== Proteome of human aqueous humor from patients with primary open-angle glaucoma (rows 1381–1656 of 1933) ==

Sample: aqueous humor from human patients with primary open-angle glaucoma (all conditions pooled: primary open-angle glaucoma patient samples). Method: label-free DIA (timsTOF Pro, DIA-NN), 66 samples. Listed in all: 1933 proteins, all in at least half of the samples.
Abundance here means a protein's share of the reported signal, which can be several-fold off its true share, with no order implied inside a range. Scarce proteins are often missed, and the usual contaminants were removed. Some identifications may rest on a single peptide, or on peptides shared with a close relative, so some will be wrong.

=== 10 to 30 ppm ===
- ABHD14B
- ACP1
- ADAM15
- ADAM28
- ADAMTSL3
- ADGRB2
- ADGRG1
- ADPRS
- AGR2
- AIF1
- AK1
- ALDH9A1
- AMY1B/AMY1C/AMY1A
- ANOS1
- ANXA8L1
- APEH
- APMAP
- ARF3/ARF1
- ARF4
- ARPC2
- ART3
- ASAH2
- ASGR2
- ASS1
- ATF6
- ATP1B1
- B3GAT1
- B3GNT9
- B4GALT5
- BMPR2
- C11orf54
- C1GALT1C1
- C1QBP
- C1QTNF4
- C4BPA
- CALY
- CAPNS1
- CARHSP1
- CCK
- CD27
- CD63
- CD84
- CD99
- CDH8
- CDHR5
- CES1
- CETP
- CHPF
- CHRD
- CHST15
- CHST3
- CKMT1A
- CLCA4
- CLEC11A
- CLEC18C
- CMPK1
- CNMD
- CNTN6
- COL23A1
- COL5A3
- CPNE3
- CRB2
- CRYAA
- CRYZ
- CTHRC1
- CXCL10
- CXCL17
- CYRIB
- DBH
- DCT
- DCXR
- DDAH2
- DNAJB11
- DPP3
- DPP6
- DPYSL2
- DTD1
- EDN1
- EEF1G
- EIF5A
- ELANE
- ELFN1
- ELFN2
- EMILIN2
- EML2
- ENOPH1
- EPB41L2
- EPHB6
- ERBB4
- ERP29
- EXT1
- FAM3A
- FBLN2
- FBP1
- FCGR3B
- FCN3
- FGFR2
- FGFR3
- FGL2
- FLRT3
- FNBP1L
- FNDC1
- FTL
- FUT3/FUT5
- FZD2/FZD7
- G6PD
- GAL3ST3
- GDF15
- GDPD3
- GLCE
- GLIPR2
- GNB1
- GPC6
- GPR180
- GSDMA
- GSTM2
- GUCA2B
- GUCY2D
- H1-5
- H2AC11/H2AC7/H2AC12/…
- HAGH
- HARS1
- HMGB1
- HNRNPD
- HNRNPK
- HPCAL1
- HSP90AB1
- HSPA4
- HSPA9
- IDH2
- IFT25
- IGHV1-58
- IGKV2-40/IGKV2D-40
- IGLV7-43
- IGSF1
- IL1R2
- IL34
- IMPA1
- ITGB1
- ITLN1
- KIRREL1
- KLK10
- KLK5
- KLK6
- LAMA4
- LAMP5
- LAP3
- LGALSL
- LGI3
- LRIG1
- LYPD6
- MAL2
- MANF
- MAT2A
- MB
- MBTPS1
- MFAP5
- MOXD1
- MUCL1
- MYH11
- MYLK
- NAAA
- NAGK
- NDST1
- NECTIN3
- NEU2
- NLGN3
- NLGN4X/NLGN4Y
- NME2P1
- NME3
- NOTCH3
- NPY
- NRN1
- OLFM3
- PAFAH1B2
- PCBP1
- PCDH18
- PCDHB5
- PCDHGA11
- PCP2
- PCP4
- PDAP1
- PDCD1LG2
- PDLIM1
- PDLIM5
- PEA15
- PGLS
- PHPT1
- PIR
- PLBD1
- PNP
- PODN
- POFUT2
- POSTN
- PPA1
- PPP3CA/PPP3CB
- PRDX3
- PRG2
- PRH1
- PRRT1
- PSMA2
- PTPRR
- PYCARD
- RAB10
- RAB14
- RAB2A/RAB2B
- RACK1
- RAN
- RBP2
- REG3A
- RET
- RIDA
- RNF13
- RPL14
- RPL29
- RPN2
- SAA1
- SCN3B
- SCN4B
- SCPEP1
- SCUBE3
- SECTM1
- SEMA4A
- SEMA4D
- SERPINB5
- SERPINB9
- SET
- SFRP5
- SGSH
- SLC25A3
- SLC39A10
- SLC6A1
- SLIT2
- SLITRK3
- SMOC2
- ST6GALNAC2
- ST8SIA1
- ST8SIA3
- STC1
- STMN1
- STX12
- STX3
- TACSTD2
- TAFA3
- TAX1BP1
- TCN1
- TECTB
- TENM2
- TFPI
- TGFBR2
- TMEM106B
- TMEM59
- TPT1
- TREM2
- TRIL
- TXNDC12
- TXNL1
- TYMP
- UGGT1
- UNC5D
- UQCC4
- VAT1
- VCP
- VDAC1
- VPS26A
- VWC2
- VWF
- WARS1
- WDR1
- WNT2B
- WRAP73
- WSCD1
- WSCD2
- YWHAH
- YWHAQ
- ZG16B